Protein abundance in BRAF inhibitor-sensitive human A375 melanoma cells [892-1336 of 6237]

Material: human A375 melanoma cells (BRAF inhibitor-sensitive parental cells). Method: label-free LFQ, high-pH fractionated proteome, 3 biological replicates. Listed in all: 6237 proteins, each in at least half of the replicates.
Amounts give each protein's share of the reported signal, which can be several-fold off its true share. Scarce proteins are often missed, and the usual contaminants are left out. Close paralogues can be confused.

rank	gene name	name	amount (ppm)	seen in
892	ATP5F1C	ATP synthase F(1) complex subunit gamma, mitochondrial	140	3/3
893	CD109	CD109 antigen	140	3/3
894	NSF	Vesicle-fusing ATPase	140	3/3
895	XPNPEP1	Xaa-Pro aminopeptidase 1	140	3/3
896	AP1G1	AP-1 complex subunit gamma-1	140	3/3
897	MBNL1	Muscleblind-like protein 1	140	3/3
898	YWHAH	14-3-3 protein eta	140	3/3
899	DHX30	ATP-dependent RNA helicase DHX30	140	3/3
900	SNRNP70	U1 small nuclear ribonucleoprotein 70 kDa	140	3/3
901	FARSA	Phenylalanine--tRNA ligase alpha subunit	140	3/3
902	CDC42	Cell division control protein 42 homolog	140	3/3
903	OGDH	2-oxoglutarate dehydrogenase complex component E1	140	3/3
904	DAZAP1	DAZ-associated protein 1	140	3/3
905	RAP1B	Ras-related protein Rap-1b	140	3/3
906	TCERG1	Transcription elongation regulator 1	140	3/3
907	UBE2L3/UBE2L5	Ubiquitin-conjugating enzyme E2 L3	140	3/3
908	ACTL6A	Actin-like protein 6A	140	3/3
909	RAB14	Ras-related protein Rab-14	140	3/3
910	POLR2B	DNA-directed RNA polymerase II subunit RPB2	140	3/3
911	OXSR1	Serine/threonine-protein kinase OSR1	140	3/3
912	ASNS	Asparagine synthetase [glutamine-hydrolyzing]	140	3/3
913	IDE	Insulin-degrading enzyme	140	3/3
914	API5	Apoptosis inhibitor 5	140	3/3
915	VPS29	Vacuolar protein sorting-associated protein 29	140	3/3
916	CARS1	Cysteine--tRNA ligase, cytoplasmic	140	3/3
917	XPO5	Exportin-5	140	3/3
918	DKC1	H/ACA ribonucleoprotein complex subunit DKC1	140	3/3
919	SRRM2	Serine/arginine repetitive matrix protein 2	140	3/3
920	DTYMK	Thymidylate kinase	140	3/3
921	MAT2B	Methionine adenosyltransferase 2 subunit beta	130	3/3
922	CKAP4	Cytoskeleton-associated protein 4	130	3/3
923	NOL6	Nucleolar protein 6	130	3/3
924	CDC5L	Cell division cycle 5-like protein	130	3/3
925	SAR1A	Small COPII coat GTPase SAR1A	130	3/3
926	DCTN2	Dynactin subunit 2	130	3/3
927	GSS	Glutathione synthetase	130	3/3
928	NDUFAB1	Acyl carrier protein, mitochondrial	130	3/3
929	CYB5R3	NADH-cytochrome b5 reductase 3	130	3/3
930	PNN	Pinin	130	3/3
931	ENAH	Protein enabled homolog	130	3/3
932	RAVER1	Ribonucleoprotein PTB-binding 1	130	3/3
933	GET3	ATPase GET3	130	3/3
934	GPS1	COP9 signalosome complex subunit 1	130	3/3
935	PTPN11	Tyrosine-protein phosphatase non-receptor type 11	130	3/3
936	TFG	Protein TFG	130	3/3
937	ZC3HAV1	Zinc finger CCCH-type antiviral protein 1	130	3/3
938	MYO1B	Unconventional myosin-Ib	130	3/3
939	AKR1A1	Aldo-keto reductase family 1 member A1	130	3/3
940	COPZ1	Coatomer subunit zeta-1	130	3/3
941	ELOC	Elongin-C	130	3/3
942	PRPF31	U4/U6 small nuclear ribonucleoprotein Prp31	130	3/3
943	TMED10	Transmembrane emp24 domain-containing protein 10	130	3/3
944	TRIP13	Pachytene checkpoint protein 2 homolog	130	3/3
945	TBCE	Tubulin-specific chaperone E	130	3/3
946	ATP2A2	Sarcoplasmic/endoplasmic reticulum calcium ATPase 2	130	3/3
947	IDH1	Isocitrate dehydrogenase [NADP] cytoplasmic	130	3/3
948	PPP5C	Serine/threonine-protein phosphatase 5	130	3/3
949	SKIC8	Superkiller complex protein 8	130	3/3
950	OGT	UDP-N-acetylglucosamine--peptide N-acetylglucosaminyltransferase 110 kDa subunit	130	3/3
951	SMARCC1	SWI/SNF complex subunit SMARCC1	130	3/3
952	CPOX	Oxygen-dependent coproporphyrinogen-III oxidase, mitochondrial	130	3/3
953	NANS	N-acetylneuraminate-9-phosphate synthase	130	3/3
954	VPS4B	Vacuolar protein sorting-associated protein 4B	130	3/3
955	SF3A2	Splicing factor 3A subunit 2	130	3/3
956	COPS2	COP9 signalosome complex subunit 2	130	3/3
957	PARN	Poly(A)-specific ribonuclease PARN	130	3/3
958	RRM2	Ribonucleoside-diphosphate reductase subunit M2	130	3/3
959	ARPC3	Actin-related protein 2/3 complex subunit 3	130	3/3
960	PFN2	Profilin-2	130	3/3
961	SMARCC2	SWI/SNF complex subunit SMARCC2	130	3/3
962	WBP11	WW domain-binding protein 11	130	3/3
963	SSR4	Translocon-associated protein subunit delta	130	3/3
964	UBOX5	RING finger protein 37	130	3/3
965	TIPRL	TIP41-like protein	130	3/3
966	NUP214	Nuclear pore complex protein Nup214	130	3/3
967	STOM	Stomatin	130	3/3
968	NDUFS2	NADH dehydrogenase [ubiquinone] iron-sulfur protein 2, mitochondrial	120	3/3
969	ATP5PD	ATP synthase peripheral stalk subunit d, mitochondrial	120	3/3
970	CAPG	Macrophage-capping protein	120	3/3
971	MEX3D	RNA-binding protein MEX3D	120	3/3
972	ABCF2	ATP-binding cassette sub-family F member 2	120	3/3
973	GRB2	Growth factor receptor-bound protein 2	120	3/3
974	COPS4	COP9 signalosome complex subunit 4	120	3/3
975	SCRN1	Secernin-1	120	3/3
976	PREP	Prolyl endopeptidase	120	3/3
977	RAD23A	UV excision repair protein RAD23 homolog A	120	3/3
978	NPM3	Nucleoplasmin-3	120	3/3
979	LETM1	Mitochondrial proton/calcium exchanger protein	120	3/3
980	FLII	Protein flightless-1 homolog	120	3/3
981	LUC7L2	Putative RNA-binding protein Luc7-like 2	120	3/3
982	RPL35A	Large ribosomal subunit protein eL33	120	3/3
983	DARS2	Aspartate--tRNA ligase, mitochondrial	120	3/3
984	HAT1	Histone acetyltransferase type B catalytic subunit	120	3/3
985	MAPK1	Mitogen-activated protein kinase 1	120	3/3
986	HDAC1	Histone deacetylase 1	120	3/3
987	UGDH	UDP-glucose 6-dehydrogenase	120	3/3
988	CAVIN1	Caveolae-associated protein 1	120	3/3
989	MANF	Mesencephalic astrocyte-derived neurotrophic factor	120	3/3
990	ITGB1	Integrin beta-1	120	3/3
991	UBE2C	Ubiquitin-conjugating enzyme E2 C	120	3/3
992	SRP68	Signal recognition particle subunit SRP68	120	3/3
993	FAM50A	Protein FAM50A	120	3/3
994	RPS6KA3	Ribosomal protein S6 kinase alpha-3	120	3/3
995	CDH2	Cadherin-2	120	3/3
996	AIP	AH receptor-interacting protein	120	3/3
997	WDR12	Ribosome biogenesis protein WDR12	120	3/3
998	NSFL1C	NSFL1 cofactor p47	120	3/3
999	CAT	Catalase	120	3/3
1000	HSBP1	Heat shock factor-binding protein 1	120	3/3
1001	CNOT1	CCR4-NOT transcription complex subunit 1	120	3/3
1002	NAA50	N-alpha-acetyltransferase 50	120	3/3
1003	RRP12	RRP12-like protein	120	3/3
1004	SERPINB6	Serpin B6	120	3/3
1005	PLS3	Plastin-3	120	3/3
1006	MRPL13	Large ribosomal subunit protein uL13m	120	3/3
1007	MACF1	Microtubule actin crosslinking factor 1	120	3/3
1008	ENSP00000321746_p.S136F		120	3/3
1009	PITPNB	Phosphatidylinositol transfer protein beta isoform	110	3/3
1010	CUL2	Cullin-2	110	3/3
1011	PPT1	Palmitoyl-protein thioesterase 1	110	3/3
1012	DEK	Protein DEK	110	3/3
1013	BAG6	Large proline-rich protein BAG6	110	3/3
1014	NAA10	N-alpha-acetyltransferase 10	110	3/3
1015	TBL3	Transducin beta-like protein 3	110	3/3
1016	PES1	Pescadillo homolog	110	3/3
1017	ALDH9A1	4-trimethylaminobutyraldehyde dehydrogenase	110	3/3
1018	SLC25A24	Mitochondrial adenyl nucleotide antiporter SLC25A24	110	3/3
1019	MCMBP	Mini-chromosome maintenance complex-binding protein	110	3/3
1020	NDUFA9	NADH dehydrogenase [ubiquinone] 1 alpha subcomplex subunit 9, mitochondrial	110	3/3
1021	SAMHD1	Deoxynucleoside triphosphate triphosphohydrolase SAMHD1	110	3/3
1022	CPSF6	Cleavage and polyadenylation specificity factor subunit 6	110	3/3
1023	POLR2A	DNA-directed RNA polymerase II subunit RPB1	110	3/3
1024	POFUT1	GDP-fucose protein O-fucosyltransferase 1	110	3/3
1025	EPB41L2	Band 4.1-like protein 2	110	3/3
1026	NUFIP2	FMR1-interacting protein NUFIP2	110	3/3
1027	CLNS1A	Methylosome subunit pICln	110	3/3
1028	FDPS	Farnesyl pyrophosphate synthase	110	3/3
1029	GPD2	Glycerol-3-phosphate dehydrogenase, mitochondrial	110	3/3
1030	RAC1/RAC3/RAC2	Ras-related C3 botulinum toxin substrate 1	110	3/3
1031	UBXN1	UBX domain-containing protein 1	110	3/3
1032	CSTF2	Cleavage stimulation factor subunit 2	110	3/3
1033	WDR36	WD repeat-containing protein 36	110	3/3
1034	SNX1	Sorting nexin-1	110	3/3
1035	EDC4	Enhancer of mRNA-decapping protein 4	110	3/3
1036	MCFD2	Multiple coagulation factor deficiency protein 2	110	3/3
1037	CCAR1	Cell division cycle and apoptosis regulator protein 1	110	3/3
1038	DNAJC7	DnaJ homolog subfamily C member 7	110	3/3
1039	PRKAR2A	cAMP-dependent protein kinase type II-alpha regulatory subunit	110	3/3
1040	RNH1	Ribonuclease inhibitor	110	3/3
1041	COPS3	COP9 signalosome complex subunit 3	110	3/3
1042	PDE12	2',5'-phosphodiesterase 12	110	3/3
1043	MCAM	Cell surface glycoprotein MUC18	110	3/3
1044	PSMD5	26S proteasome non-ATPase regulatory subunit 5	110	3/3
1045	CDK6	Cyclin-dependent kinase 6	110	3/3
1046	CEBPZ	CCAAT/enhancer-binding protein zeta	110	3/3
1047	APRT	Adenine phosphoribosyltransferase	110	3/3
1048	MAGEC2	Melanoma-associated antigen C2	110	3/3
1049	DPY30	Protein dpy-30 homolog	110	3/3
1050	CEP170	Centrosomal protein of 170 kDa	110	3/3
1051	MRI1	Methylthioribose-1-phosphate isomerase	110	3/3
1052	TNPO3	Transportin-3	110	3/3
1053	UQCRFS1/UQCRFS1P1	Cytochrome b-c1 complex subunit Rieske, mitochondrial	110	3/3
1054	MT-CO2	Cytochrome c oxidase subunit 2	110	3/3
1055	SEC23IP	SEC23-interacting protein	110	3/3
1056	CT45A5/CT45A1/CT45A6/…	Cancer/testis antigen family 45 member A5	110	3/3
1057	SEC24A	Protein transport protein Sec24A	110	3/3
1058	ACAT2	Acetyl-CoA acetyltransferase, cytosolic	110	3/3
1059	ADK	Adenosine kinase	110	3/3
1060	DDX27	Probable ATP-dependent RNA helicase DDX27	110	3/3
1061	FTSJ3	pre-rRNA 2'-O-ribose RNA methyltransferase FTSJ3	110	3/3
1062	WDR77	Methylosome protein WDR77	110	3/3
1063	CAPN1	Calpain-1 catalytic subunit	110	3/3
1064	CAPZA2	F-actin-capping protein subunit alpha-2	110	3/3
1065	NUDT5	ADP-sugar pyrophosphatase	100	3/3
1066	NIT2	Omega-amidase NIT2	100	3/3
1067	PDXK	Pyridoxal kinase	100	3/3
1068	ATP5PB	ATP synthase peripheral stalk subunit b, mitochondrial	100	3/3
1069	NIP7	60S ribosome subunit biogenesis protein NIP7 homolog	100	3/3
1070	ATP5MG	ATP synthase F(0) complex subunit g, mitochondrial	100	3/3
1071	NUP205	Nuclear pore complex protein Nup205	100	3/3
1072	PPIH	Peptidyl-prolyl cis-trans isomerase H	100	3/3
1073	CYRIB	CYFIP-related Rac1 interactor B	100	3/3
1074	TUBG1/TUBG2	Tubulin gamma-1 chain	100	3/3
1075	PPME1	Protein phosphatase methylesterase 1	100	3/3
1076	SMARCA5	SWI/SNF-related matrix-associated actin-dependent regulator of chromatin subfamily A member 5	100	3/3
1077	DLAT	Dihydrolipoyllysine-residue acetyltransferase component of pyruvate dehydrogenase complex, mitochondrial	100	3/3
1078	DDX56	Probable ATP-dependent RNA helicase DDX56	100	3/3
1079	PAFAH1B3	Platelet-activating factor acetylhydrolase IB subunit alpha1	100	3/3
1080	RANBP1	Ran-specific GTPase-activating protein	100	3/3
1081	SCAMP3	Secretory carrier-associated membrane protein 3	100	3/3
1082	DIS3	Exosome complex exonuclease RRP44	100	3/3
1083	CUL4B	Cullin-4B	100	3/3
1084	SLC25A6	ADP/ATP translocase 3	100	3/3
1085	DFFA	DNA fragmentation factor subunit alpha	100	3/3
1086	TXLNA	Alpha-taxilin	100	3/3
1087	GAPVD1	GTPase-activating protein and VPS9 domain-containing protein 1	100	3/3
1088	ZYX	Zyxin	100	3/3
1089	RAD21	Double-strand-break repair protein rad21 homolog	100	3/3
1090	UHRF1	E3 ubiquitin-protein ligase UHRF1	100	3/3
1091	EBNA1BP2	Probable rRNA-processing protein EBP2	100	3/3
1092	DPP3	Dipeptidyl peptidase 3	100	3/3
1093	SUPT5H	Transcription elongation factor SPT5	100	3/3
1094	ATOX1	Copper transport protein ATOX1	100	3/3
1095	DNAJC8	DnaJ homolog subfamily C member 8	100	3/3
1096	DBNL	Drebrin-like protein	100	3/3
1097	CAST	Calpastatin	99	3/3
1098	SUCLG2	Succinate--CoA ligase [GDP-forming] subunit beta, mitochondrial	99	3/3
1099	CRYZ	Quinone oxidoreductase	99	3/3
1100	PICALM	Phosphatidylinositol-binding clathrin assembly protein	99	3/3
1101	PPID	Peptidyl-prolyl cis-trans isomerase D	99	3/3
1102	USP10	Ubiquitin carboxyl-terminal hydrolase 10	99	3/3
1103	UBE2D3	Ubiquitin-conjugating enzyme E2 D3	99	3/3
1104	EWSR1	RNA-binding protein EWS	99	3/3
1105	VBP1	Prefoldin subunit 3	99	3/3
1106	FKBP3	Peptidyl-prolyl cis-trans isomerase FKBP3	98	3/3
1107	CSNK2A2	Casein kinase II subunit alpha'	98	3/3
1108	VDAC3	Non-selective voltage-gated ion channel VDAC3	98	3/3
1109	SLC25A13	Electrogenic aspartate/glutamate antiporter SLC25A13, mitochondrial	98	3/3
1110	PPP1CA	Serine/threonine-protein phosphatase PP1-alpha catalytic subunit	98	3/3
1111	UBTF	Nucleolar transcription factor 1	98	3/3
1112	SRSF10	Serine/arginine-rich splicing factor 10	98	3/3
1113	FXR1	RNA-binding protein FXR1	97	3/3
1114	TSN	Translin	97	3/3
1115	ACIN1	Apoptotic chromatin condensation inducer in the nucleus	97	3/3
1116	ENSP00000253237_p.R319Q		97	3/3
1117	GALE	UDP-glucose 4-epimerase	97	3/3
1118	HK1	Hexokinase-1	96	3/3
1119	MTPN	Myotrophin	96	3/3
1120	UTP14A	U3 small nucleolar RNA-associated protein 14 homolog A	96	3/3
1121	DDX47	Probable ATP-dependent RNA helicase DDX47	96	3/3
1122	YBX3	Y-box-binding protein 3	96	3/3
1123	SSH1	Protein phosphatase Slingshot homolog 1	96	3/3
1124	SEC24C	Protein transport protein Sec24C	96	3/3
1125	WDR3	WD repeat-containing protein 3	96	3/3
1126	ERH	Enhancer of rudimentary homolog	96	3/3
1127	RDX	Radixin	95	3/3
1128	PPP1R7	Protein phosphatase 1 regulatory subunit 7	95	3/3
1129	ACBD3	Golgi resident protein GCP60	95	3/3
1130	LIMA1	LIM domain and actin-binding protein 1	95	3/3
1131	NCAPG	Condensin complex subunit 3	95	3/3
1132	SH3KBP1	SH3 domain-containing kinase-binding protein 1	95	3/3
1133	KLC2	Kinesin light chain 2	95	3/3
1134	PRKAR1A	cAMP-dependent protein kinase type I-alpha regulatory subunit	95	3/3
1135	NUDCD1	NudC domain-containing protein 1	95	3/3
1136	RO60	RNA-binding protein RO60	95	3/3
1137	ENSP00000338371_p.(Q1211_Q1218)del		94	3/3
1138	NUP133	Nuclear pore complex protein Nup133	94	3/3
1139	PPM1G	Protein phosphatase 1G	94	3/3
1140	NOL11	Nucleolar protein 11	93	3/3
1141	IGF2BP2	Insulin-like growth factor 2 mRNA-binding protein 2	93	3/3
1142	NOP2	28S rRNA (cytosine(4447)-C(5))-methyltransferase	93	3/3
1143	UROD	Uroporphyrinogen decarboxylase	93	3/3
1144	GBF1	Golgi-specific brefeldin A-resistance guanine nucleotide exchange factor 1	93	3/3
1145	ELOB	Elongin-B	93	3/3
1146	SRSF6	Serine/arginine-rich splicing factor 6	93	3/3
1147	PRPF6	Pre-mRNA-processing factor 6	93	3/3
1148	SERPINE2	Glia-derived nexin	93	3/3
1149	RHOA	Transforming protein RhoA	92	3/3
1150	PDLIM7	PDZ and LIM domain protein 7	92	3/3
1151	CLINT1	Clathrin interactor 1	92	3/3
1152	METTL13	eEF1A lysine and N-terminal methyltransferase	92	3/3
1153	TJP1	Tight junction protein 1	92	3/3
1154	CD74	HLA class II histocompatibility antigen gamma chain	91	3/3
1155	NPLOC4	Nuclear protein localization protein 4 homolog	91	3/3
1156	UBE2M	NEDD8-conjugating enzyme Ubc12	91	3/3
1157	ATP6V1B2	V-type proton ATPase subunit B, brain isoform	91	3/3
1158	KIF11	Kinesin-like protein KIF11	91	3/3
1159	UCK2	Uridine-cytidine kinase 2	90	3/3
1160	SOD2	Superoxide dismutase [Mn], mitochondrial	90	3/3
1161	NOC2L	Nucleolar complex protein 2 homolog	90	3/3
1162	ACY1	Aminoacylase-1	90	3/3
1163	TRA2B	Transformer-2 protein homolog beta	90	3/3
1164	NAPA	Alpha-soluble NSF attachment protein	90	3/3
1165	LYPLA1	Acyl-protein thioesterase 1	90	3/3
1166	ANP32E	Acidic leucine-rich nuclear phosphoprotein 32 family member E	90	3/3
1167	TRMT10C	tRNA methyltransferase 10 homolog C	90	3/3
1168	ARPC5	Actin-related protein 2/3 complex subunit 5	90	3/3
1169	PSPC1	Paraspeckle component 1	89	3/3
1170	ABCF1	ATP-binding cassette sub-family F member 1	89	3/3
1171	RAB1B	Ras-related protein Rab-1B	89	3/3
1172	RFC4	Replication factor C subunit 4	89	3/3
1173	BOP1	Ribosome biogenesis protein BOP1	89	3/3
1174	EEA1	Early endosome antigen 1	89	3/3
1175	TMSB10	Thymosin beta-10	88	2/3
1176	MYO1E	Unconventional myosin-Ie	88	3/3
1177	VTA1	Vacuolar protein sorting-associated protein VTA1 homolog	88	3/3
1178	ACOT9	Acyl-coenzyme A thioesterase 9, mitochondrial	88	3/3
1179	DNAJA2	DnaJ homolog subfamily A member 2	88	3/3
1180	IDH3B	Isocitrate dehydrogenase [NAD] subunit beta, mitochondrial	88	3/3
1181	SDHA	Succinate dehydrogenase [ubiquinone] flavoprotein subunit, mitochondrial	87	3/3
1182	GRHPR	Glyoxylate reductase/hydroxypyruvate reductase	87	3/3
1183	YTHDF3	YTH domain-containing family protein 3	87	3/3
1184	TPM2	Tropomyosin 2	87	3/3
1185	ERP44	Endoplasmic reticulum resident protein 44	87	3/3
1186	PDS5A	Sister chromatid cohesion protein PDS5 homolog A	86	3/3
1187	VASP	Vasodilator-stimulated phosphoprotein	86	3/3
1188	RAB2A	Ras-related protein Rab-2A	86	3/3
1189	RBM10	RNA-binding protein 10	86	3/3
1190	PLCG1	1-phosphatidylinositol 4,5-bisphosphate phosphodiesterase gamma-1	86	3/3
1191	FAM120A	Constitutive coactivator of PPAR-gamma-like protein 1	86	3/3
1192	HSPBP1	Hsp70-binding protein 1	86	3/3
1193	UFC1	Ubiquitin-fold modifier-conjugating enzyme 1	86	3/3
1194	MIX23	Protein MIX23	86	3/3
1195	ACSL3	Fatty acid CoA ligase Acsl3	86	3/3
1196	DYNLRB1	Dynein light chain roadblock-type 1	86	3/3
1197	PLOD2	Procollagen-lysine,2-oxoglutarate 5-dioxygenase 2	86	3/3
1198	AP3B1	AP-3 complex subunit beta-1	86	3/3
1199	ELP1	Elongator complex protein 1	86	3/3
1200	PUS7	Pseudouridylate synthase 7 homolog	85	3/3
1201	NAXE	NAD(P)H-hydrate epimerase	85	3/3
1202	AGPS	Alkyldihydroxyacetonephosphate synthase, peroxisomal	85	3/3
1203	BZW2	eIF5-mimic protein 1	85	3/3
1204	RAB10	Ras-related protein Rab-10	85	3/3
1205	PMPCA	Mitochondrial-processing peptidase subunit alpha	85	3/3
1206	CDK2	Cyclin-dependent kinase 2	85	3/3
1207	NUP188	Nucleoporin NUP188	85	3/3
1208	DRG1	Developmentally-regulated GTP-binding protein 1	85	3/3
1209	EEF1E1	Eukaryotic translation elongation factor 1 epsilon-1	85	3/3
1210	GNE	Bifunctional UDP-N-acetylglucosamine 2-epimerase/N-acetylmannosamine kinase	85	3/3
1211	SLC2A1	Solute carrier family 2, facilitated glucose transporter member 1	85	3/3
1212	NAP1L4	Nucleosome assembly protein 1-like 4	85	3/3
1213	FAM3C	Protein FAM3C	85	3/3
1214	SUPT6H	Transcription elongation factor SPT6	84	3/3
1215	WDR43	WD repeat-containing protein 43	84	3/3
1216	SNX2	Sorting nexin-2	84	3/3
1217	SRP54	Signal recognition particle subunit SRP54	84	3/3
1218	DAP3	Small ribosomal subunit protein mS29	83	3/3
1219	MTHFD2	Bifunctional methylenetetrahydrofolate dehydrogenase/cyclohydrolase, mitochondrial	83	3/3
1220	PSMF1	Proteasome inhibitor PI31 subunit	83	3/3
1221	SYMPK	Symplekin	83	3/3
1222	WDR82	WD repeat-containing protein 82	83	3/3
1223	RRS1	Ribosome biogenesis regulatory protein homolog	83	3/3
1224	GYS1	Glycogen [starch] synthase, muscle	83	3/3
1225	UBE2S	Ubiquitin-conjugating enzyme E2 S	83	3/3
1226	SCP2	Sterol carrier protein 2	83	3/3
1227	VPS26A	Vacuolar protein sorting-associated protein 26A	82	3/3
1228	IMPA1	Inositol monophosphatase 1	82	3/3
1229	PYCR2	Pyrroline-5-carboxylate reductase 2	82	3/3
1230	TM9SF3	Transmembrane 9 superfamily member 3	82	3/3
1231	DIMT1	Dimethyladenosine transferase	82	3/3
1232	OGA	Protein O-GlcNAcase	82	3/3
1233	RANBP3	Ran-binding protein 3	82	3/3
1234	LGALS3BP	Galectin-3-binding protein	82	3/3
1235	SQSTM1	Sequestosome-1	82	3/3
1236	HLA-DRA	HLA class II histocompatibility antigen, DR alpha chain	82	3/3
1237	BTF3L4	Transcription factor BTF3 homolog 4	82	3/3
1238	SEC13	Protein SEC13 homolog	82	3/3
1239	DYNC1LI1	Cytoplasmic dynein 1 light intermediate chain 1	82	3/3
1240	RFC5	Replication factor C subunit 5	81	3/3
1241	SDCBP	Syntenin-1	81	3/3
1242	CLASP1	CLIP-associating protein 1	81	3/3
1243	SLIRP	SRA stem-loop-interacting RNA-binding protein, mitochondrial	81	3/3
1244	CHMP1A	Charged multivesicular body protein 1a	81	3/3
1245	NEDD4L	E3 ubiquitin-protein ligase NEDD4-like	81	3/3
1246	MMS19	MMS19 nucleotide excision repair protein homolog	81	3/3
1247	TUBA1C	Tubulin alpha-1C chain	81	3/3
1248	UFD1	Ubiquitin recognition factor in ER-associated degradation protein 1	80	3/3
1249	CDV3	Protein CDV3 homolog	80	3/3
1250	GFM1	Elongation factor G, mitochondrial	80	3/3
1251	BLVRA	Biliverdin reductase A	80	3/3
1252	NXF1	Nuclear RNA export factor 1	80	3/3
1253	PEA15	Astrocytic phosphoprotein PEA-15	80	3/3
1254	NAE1	NEDD8-activating enzyme E1 regulatory subunit	80	3/3
1255	PSAP	Prosaposin	80	3/3
1256	ITGAV	Integrin alpha-V	80	3/3
1257	GGH	Gamma-glutamyl hydrolase	80	3/3
1258	DUSP12	Dual specificity protein phosphatase 12	80	3/3
1259	TIMM13	Mitochondrial import inner membrane translocase subunit Tim13	80	3/3
1260	NDUFS3	NADH dehydrogenase [ubiquinone] iron-sulfur protein 3, mitochondrial	80	3/3
1261	CUL1	Cullin-1	80	3/3
1262	PPAT	Amidophosphoribosyltransferase	79	3/3
1263	ZPR1	Zinc finger protein ZPR1	79	3/3
1264	MPI	Mannose-6-phosphate isomerase	79	3/3
1265	CDK12	Cyclin-dependent kinase 12	79	3/3
1266	FKBP2	Peptidyl-prolyl cis-trans isomerase FKBP2	79	3/3
1267	NUP107	Nuclear pore complex protein Nup107	79	3/3
1268	XPO7	Exportin-7	78	3/3
1269	YTHDF2	YTH domain-containing family protein 2	78	3/3
1270	SF3B5	Splicing factor 3B subunit 5	78	3/3
1271	CD81	CD81 antigen	78	3/3
1272	TRMT112	Multifunctional methyltransferase subunit TRM112-like protein	78	3/3
1273	TUBGCP2	Gamma-tubulin complex component 2	78	3/3
1274	IMPDH1	Inosine-5'-monophosphate dehydrogenase 1	78	3/3
1275	TPD52	Tumor protein D52	78	3/3
1276	EIF2B2	Translation initiation factor eIF2B subunit beta	78	3/3
1277	SRSF9	Serine/arginine-rich splicing factor 9	78	3/3
1278	PDCD10	Programmed cell death protein 10	77	3/3
1279	DNAJC9	DnaJ homolog subfamily C member 9	77	3/3
1280	SORD	Sorbitol dehydrogenase	77	3/3
1281	QDPR	Dihydropteridine reductase	77	3/3
1282	LMNB2	Lamin-B2	77	3/3
1283	ENSP00000387365_p.I378V		77	3/3
1284	RPAP3	RNA polymerase II-associated protein 3	77	3/3
1285	DLST	Dihydrolipoyllysine-residue succinyltransferase component of 2-oxoglutarate dehydrogenase complex, mitochondrial	77	3/3
1286	P4HA1	Prolyl 4-hydroxylase subunit alpha-1	77	3/3
1287	SART3	Spliceosome associated factor 3, U4/U6 recycling protein	77	3/3
1288	UBE2T	Ubiquitin-conjugating enzyme E2 T	77	3/3
1289	LGALS3	Galectin-3	76	3/3
1290	EMC1	ER membrane protein complex subunit 1	76	3/3
1291	AQR	RNA helicase aquarius	76	3/3
1292	NUP50	Nuclear pore complex protein Nup50	76	3/3
1293	TCEA1	Transcription elongation factor A protein 1	76	3/3
1294	LASP1	LIM and SH3 domain protein 1	76	3/3
1295	TFB2M	Dimethyladenosine transferase 2, mitochondrial	76	3/3
1296	COPS5	COP9 signalosome complex subunit 5	76	3/3
1297	ENSP00000310448_p.G485A		75	3/3
1298	BCAP31	B-cell receptor-associated protein 31	75	3/3
1299	DDX54	ATP-dependent RNA helicase DDX54	75	3/3
1300	CHMP4B	Charged multivesicular body protein 4b	75	3/3
1301	ADRM1	Proteasomal ubiquitin receptor ADRM1	75	3/3
1302	H0YHG0	DnaJ homolog subfamily C member 14	75	3/3
1303	GRSF1	G-rich sequence factor 1	75	3/3
1304	ACP1	Low molecular weight phosphotyrosine protein phosphatase	74	3/3
1305	PPP3CA	Protein phosphatase 3 catalytic subunit alpha	74	3/3
1306	CARHSP1	Calcium-regulated heat-stable protein 1	74	3/3
1307	PDLIM1	PDZ and LIM domain protein 1	74	3/3
1308	B4DLN1	Mitochondrial dicarboxylate carrier	73	3/3
1309	NCOA5	Nuclear receptor coactivator 5	73	3/3
1310	GNPNAT1	Glucosamine 6-phosphate N-acetyltransferase	73	3/3
1311	PGAM5	Serine/threonine-protein phosphatase PGAM5, mitochondrial	73	3/3
1312	DDX20	Probable ATP-dependent RNA helicase DDX20	73	3/3
1313	PWP2	Periodic tryptophan protein 2 homolog	73	3/3
1314	ZNF207	BUB3-interacting and GLEBS motif-containing protein ZNF207	73	3/3
1315	NOC3L	Nucleolar complex protein 3 homolog	73	3/3
1316	CUL3	Cullin-3	73	3/3
1317	INTS3	Integrator complex subunit 3	73	3/3
1318	DDX23	Probable ATP-dependent RNA helicase DDX23	72	3/3
1319	AASDHPPT	L-aminoadipate-semialdehyde dehydrogenase-phosphopantetheinyl transferase	72	3/3
1320	SNW1	SNW domain-containing protein 1	72	3/3
1321	PITPNA	Phosphatidylinositol transfer protein alpha isoform	72	3/3
1322	PMPCB	Mitochondrial-processing peptidase subunit beta	72	3/3
1323	CLPB	Mitochondrial disaggregase	72	3/3
1324	SNRPG/SNRPGP15	Small nuclear ribonucleoprotein G	72	3/3
1325	SLC25A11	Mitochondrial 2-oxoglutarate/malate carrier protein	71	3/3
1326	NUP98	Nuclear pore complex protein Nup98-Nup96	71	3/3
1327	POLDIP2	Polymerase delta-interacting protein 2	71	3/3
1328	PAPSS1	Bifunctional 3'-phosphoadenosine 5'-phosphosulfate synthase 1	71	3/3
1329	LMAN2	Vesicular integral-membrane protein VIP36	71	3/3
1330	NOB1	RNA-binding protein NOB1	71	3/3
1331	EIF4E	Eukaryotic translation initiation factor 4E	71	3/3
1332	DPP9	Dipeptidyl peptidase 9	71	3/3
1333	BSG	Basigin	71	3/3
1334	PFDN6	Prefoldin subunit 6	71	3/3
1335	FXR2	RNA-binding protein FXR2	71	3/3
1336	ARL3	ADP-ribosylation factor-like protein 3	70	3/3